# GH01188p (Dmel\CG5886), Drosophila melanogaster [Q9VBL3]

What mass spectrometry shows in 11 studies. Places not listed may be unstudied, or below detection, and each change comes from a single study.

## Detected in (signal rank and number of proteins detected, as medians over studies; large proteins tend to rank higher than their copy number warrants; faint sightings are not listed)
testis: #890 of 5700 (1 study)
flight muscle: #740 of 2200 (1 study)
embryo: #820 of 1600 (1 study)
larva: #2500 of 5100 (2 studies, 2300 to 2800)
prepupa: #3700 of 6900 (1 study)

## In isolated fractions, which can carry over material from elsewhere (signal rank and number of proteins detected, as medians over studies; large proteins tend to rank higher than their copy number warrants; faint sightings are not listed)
L2-4 cells, chromatin: #580 of 3400 (1 study)
L2-4 cells, soluble nuclear extract: #1000 of 3800 (1 study)
embryo, nucleus: #1000 of 3600 (1 study)

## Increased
salm knockdown vs wild type, in indirect flight muscles of adult Drosophila melanogaster: 2.1x (n=2)

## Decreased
Fl(2)d knockdown vs lacZ control knockdown, in Drosophila S2R+ cells: 1.5x (n=4)

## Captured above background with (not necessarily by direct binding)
formaldehyde crosslinked vs non-crosslinked, in oligo-dT polyA+ RNA pull-downs from Drosophila S2 cells: 6.9x (n=3)
MIM-Emerald pull-down vs yw control pull-down, in anti-GFP pull-downs from salivary glands of third instar Drosophila melanogaster larvae: 5x (n=4)

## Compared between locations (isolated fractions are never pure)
jump muscle vs flight muscle, in Drosophila melanogaster: 2.4x higher (n=2)